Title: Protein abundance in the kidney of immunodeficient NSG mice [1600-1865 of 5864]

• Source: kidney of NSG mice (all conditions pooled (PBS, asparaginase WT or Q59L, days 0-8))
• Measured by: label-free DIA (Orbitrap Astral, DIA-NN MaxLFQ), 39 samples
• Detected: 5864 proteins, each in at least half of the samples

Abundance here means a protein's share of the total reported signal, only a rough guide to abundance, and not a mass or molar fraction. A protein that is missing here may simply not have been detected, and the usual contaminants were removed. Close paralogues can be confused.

Ganc (Neutral alpha-glucosidase C): 86 ppm; Rbbp7 (Histone-binding protein RBBP7): 85 ppm; Shpk (Sedoheptulokinase): 85 ppm; Ank1 (Ankyrin-1): 85 ppm; Lamtor1 (Ragulator complex protein LAMTOR1): 85 ppm; Sntb2 (Beta-2-syntrophin): 85 ppm; Eps15l1 (Epidermal growth factor receptor substrate 15-like 1): 85 ppm; Hivep2 (Transcription factor HIVEP2): 85 ppm, found in 33 of 39; Myh10 (Myosin-10): 85 ppm; Plxnb2 (Plexin-B2): 85 ppm; Chp1 (Calcineurin B homologous protein 1): 85 ppm; Msi2 (RNA-binding protein Musashi homolog 2): 85 ppm; Gng12 (Guanine nucleotide-binding protein G(I)/G(S)/G(O) subunit gamma-12): 85 ppm; Anxa1 (Annexin A1): 85 ppm; Pcdh1 (Protocadherin 1): 84 ppm; Scrn3 (Secernin-3): 84 ppm; Usp10 (Ubiquitin carboxyl-terminal hydrolase 10): 84 ppm; Gak (Cyclin-G-associated kinase): 84 ppm; Gnai2 (Guanine nucleotide-binding protein G(i) subunit alpha-2): 84 ppm; Krt19 (Keratin, type I cytoskeletal 19): 84 ppm; Hp (Haptoglobin): 84 ppm, found in 23 of 39; Mrpl15 (Large ribosomal subunit protein uL15m): 84 ppm; Tsc22d4 (TSC22 domain family protein 4): 84 ppm, found in 38 of 39; Enpp3 (Ectonucleotide pyrophosphatase/phosphodiesterase family member 3): 84 ppm, found in 36 of 39; Creg1 (Protein CREG1): 84 ppm, found in 38 of 39; Pgm3 (Phosphoacetylglucosamine mutase): 84 ppm.
Mrpl24 (Large ribosomal subunit protein uL24m): 84 ppm; Tsc22d1 (TSC22 domain family protein 1): 84 ppm; F11r (Junctional adhesion molecule A): 84 ppm; Pitrm1 (Presequence protease, mitochondrial): 84 ppm; Ndrg3 (Protein NDRG3): 83 ppm; Lgals1 (Galectin-1): 83 ppm; Eps8 (Epidermal growth factor receptor kinase substrate 8): 83 ppm; Golga2 (Golgin subfamily A member 2): 83 ppm; Sfxn3 (Sideroflexin-3): 83 ppm; Sec61b (Protein transport protein Sec61 subunit beta): 83 ppm; Hmgcs2 (Hydroxymethylglutaryl-CoA synthase, mitochondrial): 83 ppm; Lyrm4 (LYR motif-containing protein 4): 83 ppm; Gusb (Beta-glucuronidase): 83 ppm; Pfas (Phosphoribosylformylglycinamidine synthase): 83 ppm; Uaca (Uveal autoantigen with coiled-coil domains and ankyrin repeats): 83 ppm; Ecm1 (Extracellular matrix protein 1): 82 ppm; Maoa (Amine oxidase [flavin-containing] A): 82 ppm; Srsf5 (Serine/arginine-rich splicing factor 5): 82 ppm; H2-L (H-2 class I histocompatibility antigen, L-D alpha chain): 82 ppm; Abce1 (ATP-binding cassette sub-family E member 1): 82 ppm; Jpt2 (Jupiter microtubule associated homolog 2): 82 ppm; Ostf1 (Osteoclast-stimulating factor 1): 82 ppm; Tars1 (Threonine--tRNA ligase 1, cytoplasmic): 82 ppm; G6pdx (Glucose-6-phosphate 1-dehydrogenase X): 82 ppm; Galk2 (N-acetylgalactosamine kinase): 82 ppm; Icoslg (ICOS ligand): 82 ppm, found in 33 of 39.
Snrpe (Small nuclear ribonucleoprotein E): 82 ppm, found in 36 of 39; Mrrf (Ribosome-recycling factor, mitochondrial): 82 ppm; Metap1 (Methionine aminopeptidase 1): 82 ppm; Atp6v1b1 (V-type proton ATPase subunit B, kidney isoform): 81 ppm; Vps25 (Vacuolar protein-sorting-associated protein 25): 81 ppm, found in 38 of 39; Mrps5 (Small ribosomal subunit protein uS5m): 81 ppm; Cops2 (COP9 signalosome complex subunit 2): 81 ppm; Klc2 (Kinesin light chain 2): 81 ppm; Eif5b (Eukaryotic translation initiation factor 5B): 81 ppm; Mtx2 (Metaxin-2): 81 ppm; Pck2 (Phosphoenolpyruvate carboxykinase [GTP], mitochondrial): 81 ppm; Ccdc124 (Coiled-coil domain-containing protein 124): 81 ppm; Dbn1 (Drebrin): 81 ppm; Setd3 (Actin-histidine N-methyltransferase): 81 ppm; Sumo1 (Small ubiquitin-related modifier 1): 81 ppm, found in 28 of 39; Dnaja1 (DnaJ homolog subfamily A member 1): 81 ppm; Ddx19a (ATP-dependent RNA helicase DDX19A): 81 ppm; Ap3b1 (AP-3 complex subunit beta-1): 81 ppm; Adprs (ADP-ribosylhydrolase ARH3): 81 ppm; Mrps15 (Small ribosomal subunit protein uS15m): 81 ppm; Dad1 (Dolichyl-diphosphooligosaccharide--protein glycosyltransferase subunit DAD1): 81 ppm; Myo7b (Unconventional myosin-VIIb): 81 ppm; Them4 (Acyl-coenzyme A thioesterase THEM4): 80 ppm; Oxsr1 (Serine/threonine-protein kinase OSR1): 80 ppm; Acbd3 (Golgi resident protein GCP60): 80 ppm; Dera (Deoxyribose-phosphate aldolase): 80 ppm.
Dennd1a (DENN domain-containing protein 1A): 80 ppm; Phactr4 (Phosphatase and actin regulator 4): 80 ppm; Hmgb2 (High mobility group protein B2): 80 ppm; Nenf (Neudesin): 80 ppm; Ogn (Mimecan): 80 ppm, found in 38 of 39; Ncbp2as2 (Ncbp2 antisense 2 (head to head)): 80 ppm, found in 24 of 39; Hook3 (Protein Hook homolog 3): 80 ppm; Septin8 (Septin-8): 80 ppm; Uqcrh (Cytochrome b-c1 complex subunit 6, mitochondrial): 80 ppm, found in 38 of 39; Akr1e2 (1,5-anhydro-D-fructose reductase): 80 ppm; Pfkp (ATP-dependent 6-phosphofructokinase, platelet type): 80 ppm; Nudt5 (ADP-sugar pyrophosphatase): 80 ppm; Tomm70 (Mitochondrial import receptor subunit TOM70): 80 ppm; Idi1 (Isopentenyl-diphosphate Delta-isomerase 1): 79 ppm; Snrpd3 (Small nuclear ribonucleoprotein Sm D3): 79 ppm, found in 37 of 39; Wasf2 (Actin-binding protein WASF2): 79 ppm; Gpat4 (Glycerol-3-phosphate acyltransferase 4): 79 ppm, found in 29 of 39; Egfr (Epidermal growth factor receptor): 79 ppm; Htt (Huntingtin): 79 ppm; Cops3 (COP9 signalosome complex subunit 3): 79 ppm; Ccdc22 (Coiled-coil domain-containing protein 22): 79 ppm; Nqo2 (Ribosyldihydronicotinamide dehydrogenase [quinone]): 79 ppm; Itm2b (Integral membrane protein 2B): 79 ppm; Ddx6 (Probable ATP-dependent RNA helicase DDX6): 79 ppm; Sorbs3 (Vinexin): 79 ppm; Urod (Uroporphyrinogen decarboxylase): 79 ppm, found in 38 of 39.
Lrrc59 (Leucine-rich repeat-containing protein 59): 79 ppm; Nup98 (Nuclear pore complex protein Nup98-Nup96): 79 ppm; Dtna (Dystrobrevin alpha): 79 ppm; Clpb (Mitochondrial disaggregase): 78 ppm; Ada (Adenosine deaminase): 78 ppm; Hpcal1 (Hippocalcin-like protein 1): 78 ppm; Sptb (Spectrin beta chain, erythrocytic): 78 ppm; Pcmt1 (Protein-L-isoaspartate(D-aspartate) O-methyltransferase): 78 ppm; Esam (Endothelial cell-selective adhesion molecule): 78 ppm, found in 30 of 39; Aip (AH receptor-interacting protein): 78 ppm; Mtpn (Myotrophin): 78 ppm; Srsf2 (Serine/arginine-rich splicing factor 2): 78 ppm; Mprip (Myosin phosphatase Rho-interacting protein): 78 ppm; Cisd2 (CDGSH iron-sulfur domain-containing protein 2): 78 ppm; Ap1s1 (AP-1 complex subunit sigma-1A): 77 ppm; Clns1a (Methylosome subunit pICln): 77 ppm; Mdp1 (Magnesium-dependent phosphatase 1): 77 ppm; Clip1 (CAP-Gly domain-containing linker protein 1): 77 ppm; Smarcc2 (SWI/SNF complex subunit SMARCC2): 77 ppm; Ilf2 (Interleukin enhancer-binding factor 2): 77 ppm; Spcs3 (Signal peptidase complex subunit 3): 77 ppm; Nipsnap3b (Protein NipSnap homolog 3B): 77 ppm; Nmt1 (Glycylpeptide N-tetradecanoyltransferase 1): 76 ppm; Ube3a (Ubiquitin-protein ligase E3A): 76 ppm; Oxsm (3-oxoacyl-[acyl-carrier-protein] synthase, mitochondrial): 76 ppm; Mtres1 (Mitochondrial transcription rescue factor 1): 76 ppm.
Ppp1cc (Serine/threonine-protein phosphatase PP1-gamma catalytic subunit): 76 ppm; Atpaf1 (ATP synthase mitochondrial F1 complex assembly factor 1): 76 ppm; Rab21 (Ras-related protein Rab-21): 76 ppm; Slc22a8 (Organic anion transporter 3): 76 ppm; Cygb (Cytoglobin): 76 ppm; Phldb2 (Pleckstrin homology-like domain family B member 2): 76 ppm; Emc2 (ER membrane protein complex subunit 2): 76 ppm; Plaa (Phospholipase A-2-activating protein): 76 ppm; Mapk14 (Mitogen-activated protein kinase 14): 76 ppm; Glb1 (Beta-galactosidase): 76 ppm; Sbds (Ribosome maturation protein SBDS): 76 ppm; Psma2 (Proteasome subunit alpha type-2): 76 ppm, found in 37 of 39; Matr3 (Matrin-3): 76 ppm; Nat8f7/Nat8f3 (N-acetyltransferase family 8 member 7): 75 ppm; Itga1 (Integrin alpha-1): 75 ppm; Itga3 (Integrin alpha-3): 75 ppm; Afm (Afamin): 75 ppm; Ca5b (Carbonic anhydrase 5B, mitochondrial): 75 ppm; Sdc4 (Syndecan-4): 75 ppm; Tmed4 (Transmembrane emp24 domain-containing protein 4): 75 ppm; Bin1 (Myc box-dependent-interacting protein 1): 75 ppm; FAM120A (Constitutive coactivator of PPAR-gamma-like protein 1): 75 ppm; Macf1 (Microtubule-actin cross-linking factor 1, isoforms 1/2/3/4): 75 ppm; Eif4g2 (Eukaryotic translation initiation factor 4 gamma 2): 75 ppm; Galc (Galactocerebrosidase): 75 ppm; Prpf8 (Pre-mRNA-processing-splicing factor 8): 75 ppm.
Bola2 (BolA-like protein 2): 75 ppm; Gps1 (COP9 signalosome complex subunit 1): 75 ppm; Hgs (Hepatocyte growth factor-regulated tyrosine kinase substrate): 75 ppm; Armc1 (Armadillo repeat-containing protein 1): 75 ppm; Tubb4a (Tubulin beta-4A chain): 75 ppm; Wdr12 (Ribosome biogenesis protein WDR12): 75 ppm; Cpne1 (Copine-1): 75 ppm; Rbms1 (RNA-binding motif, single-stranded-interacting protein 1): 75 ppm, found in 37 of 39; Hnrnpr (Heterogeneous nuclear ribonucleoprotein Q): 75 ppm; Hnrnpab (Heterogeneous nuclear ribonucleoprotein A/B): 74 ppm; Crocc (Rootletin): 74 ppm; Dnajc13 (DnaJ heat shock protein family (Hsp40) member C13): 74 ppm; Chil3 (Chitinase-like protein 3): 74 ppm; Glb1l (Beta-galactosidase-1-like protein): 74 ppm; Vapb (Vesicle-associated membrane protein-associated protein B): 74 ppm; Txndc12 (Thioredoxin domain-containing protein 12): 74 ppm; Eif4g3 (Eukaryotic translation initiation factor 4 gamma 3): 74 ppm; Ythdf3 (YTH domain-containing family protein 3): 74 ppm; Ppil1 (Peptidyl-prolyl cis-trans isomerase-like 1): 74 ppm; Cox7a2l (Cytochrome c oxidase subunit 7A2-like, mitochondrial): 74 ppm, found in 38 of 39; Rtn4 (Reticulon-4): 74 ppm; Abcf1 (ATP-binding cassette sub-family F member 1): 74 ppm; Snx18 (Sorting nexin-18): 74 ppm; Mapre2 (Microtubule-associated protein RP/EB family member 2): 74 ppm; Preb (Guanine nucleotide-exchange factor SEC12): 74 ppm; Fn3k (Fructosamine-3-kinase): 73 ppm.
Tmt1b (Thiol S-methyltransferase TMT1B): 73 ppm; Sae1 (SUMO-activating enzyme subunit 1): 73 ppm; Epb41l2 (Band 4.1-like protein 2): 73 ppm; Eloc (Elongin-C): 73 ppm; Aldh16a1 (Aldehyde dehydrogenase family 16 member A1): 73 ppm; Pgm2 (Phosphopentomutase): 73 ppm; Etf1 (Eukaryotic peptide chain release factor subunit 1): 73 ppm; Ruvbl2 (RuvB-like 2): 73 ppm; Nif3l1 (NIF3-like protein 1): 73 ppm; Atp8a1 (Phospholipid-transporting ATPase IA): 73 ppm, found in 38 of 39; Larp1 (La-related protein 1): 73 ppm; Mecp2 (Methyl-CpG-binding protein 2): 73 ppm; Ndufaf4 (NADH dehydrogenase [ubiquinone] 1 alpha subcomplex assembly factor 4): 73 ppm; Epb41l1 (Band 4.1-like protein 1): 73 ppm; Cdhr2 (Cadherin-related family member 2): 73 ppm; Prrc2a (Protein PRRC2A): 73 ppm; Rala (Ras-related protein Ral-A): 73 ppm; Gripap1 (GRIP1-associated protein 1): 73 ppm; Ahnak2 (AHNAK nucleoprotein 2): 73 ppm, found in 31 of 39; Dcn (Decorin): 73 ppm; Rps20 (Small ribosomal subunit protein uS10): 73 ppm; Ccdc85c (Coiled-coil domain-containing protein 85C): 72 ppm, found in 33 of 39; Denr (Density-regulated protein): 72 ppm; Eif1ax (Eukaryotic translation initiation factor 1A, X-chromosomal): 72 ppm; Hkdc1 (Hexokinase HKDC1): 72 ppm, found in 34 of 39; Cops5 (COP9 signalosome complex subunit 5): 72 ppm.
Ppm1a (Protein phosphatase 1A): 72 ppm; Vbp1 (Prefoldin subunit 3): 72 ppm; Amn (Protein amnionless): 72 ppm; Ap1g1 (AP-1 complex subunit gamma-1): 72 ppm, found in 38 of 39; Rbm47 (RNA-binding protein 47): 72 ppm; Mtfr1 (Mitochondrial fission regulator 1): 72 ppm, found in 37 of 39; Mrpl50 (Large ribosomal subunit protein mL50): 72 ppm; Vill (Villin-like protein): 72 ppm; Mrps22 (Small ribosomal subunit protein mS22): 72 ppm; Hm13 (Signal peptide peptidase): 72 ppm; Mrps31 (Small ribosomal subunit protein mS31): 72 ppm; Myh14 (Myosin-14): 72 ppm; Psmc6 (26S proteasome regulatory subunit 10B): 71 ppm; Sra1 (Steroid receptor RNA activator 1): 71 ppm; Prep (Prolyl endopeptidase): 71 ppm; Cfhr4 (Complement factor H-related 4): 71 ppm, found in 28 of 39; Rbm25 (RNA-binding protein 25): 71 ppm; Akr1c19 (Aldo-keto reductase family 1, member C19): 71 ppm; Mmrn2 (Multimerin-2): 71 ppm; Ptprf (Receptor-type tyrosine-protein phosphatase F): 71 ppm; Slc67a1 (Solute carrier family 22 member 18): 71 ppm, found in 38 of 39; Hars2 (Histidine--tRNA ligase, mitochondrial): 71 ppm; Ssr4 (Translocon-associated protein subunit delta): 71 ppm; H1-5 (Histone H1.5): 71 ppm; Nat2 (Arylamine N-acetyltransferase 2): 71 ppm; Pcbd2 (Pterin-4-alpha-carbinolamine dehydratase 2): 71 ppm, found in 37 of 39.
Aldh1a7 (Aldehyde dehydrogenase, cytosolic 1): 71 ppm, found in 37 of 39; Eif3e (Eukaryotic translation initiation factor 3 subunit E): 71 ppm; Hypk (Huntingtin-interacting protein K): 71 ppm; Cacybp (Calcyclin-binding protein): 71 ppm; Prkaca (cAMP-dependent protein kinase catalytic subunit alpha): 70 ppm, found in 36 of 39; Tbrg4 (FAST kinase domain-containing protein 4): 70 ppm; Fbln5 (Fibulin-5): 70 ppm; Nat8 (N-acetyltransferase 8): 70 ppm; Rufy3 (Protein RUFY3): 70 ppm; Ranbp2 (E3 SUMO-protein ligase RanBP2): 70 ppm; Tecr (Very-long-chain enoyl-CoA reductase): 70 ppm; Rcc1 (Regulator of chromosome condensation): 70 ppm; Impdh2 (Inosine-5'-monophosphate dehydrogenase 2): 70 ppm; Ceacam2 (Cell adhesion molecule CEACAM2): 70 ppm, found in 26 of 39; Serpinb9 (Leukocyte elastase inhibitor): 70 ppm; Pitpnb (Phosphatidylinositol transfer protein beta isoform): 70 ppm; Ahsp (Alpha-hemoglobin-stabilizing protein): 69 ppm; Cul4a (Cullin-4A): 69 ppm; Tango2 (Transport and Golgi organization 2 homolog): 69 ppm, found in 37 of 39; Iqgap2 (Ras GTPase-activating-like protein IQGAP2): 69 ppm; Mrps28 (Small ribosomal subunit protein bS1m): 69 ppm; Ccdc6 (Coiled-coil domain-containing protein 6): 69 ppm; Stt3a (Dolichyl-diphosphooligosaccharide--protein glycosyltransferase subunit STT3A): 69 ppm; Pitpna (Phosphatidylinositol transfer protein alpha isoform): 69 ppm; Rwdd1 (RWD domain-containing protein 1): 69 ppm; Oxld1 (Oxidoreductase-like domain-containing protein 1): 69 ppm.
Rac1 (Ras-related C3 botulinum toxin substrate 1): 69 ppm; Triap1 (TP53-regulated inhibitor of apoptosis 1): 69 ppm; Sec23b (Protein transport protein Sec23B): 69 ppm; Srrt (Serrate RNA effector molecule homolog): 69 ppm; Ndufaf3 (NADH dehydrogenase [ubiquinone] 1 alpha subcomplex assembly factor 3): 69 ppm; Rangap1 (Ran GTPase-activating protein 1): 69 ppm.